Glycine max LOC100816075 (Transaldolase)

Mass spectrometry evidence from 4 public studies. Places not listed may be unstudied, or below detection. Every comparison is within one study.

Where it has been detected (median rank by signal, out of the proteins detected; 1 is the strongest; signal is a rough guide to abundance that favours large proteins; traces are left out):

alternative protein food	rank 440 of 4300 (1 study)
miso (microbial community with Glycine max)	rank 280 of 1200 (1 study)
root	rank 1300 of 5500 (1 study)
leaf	rank 2800 of 7200 (1 study)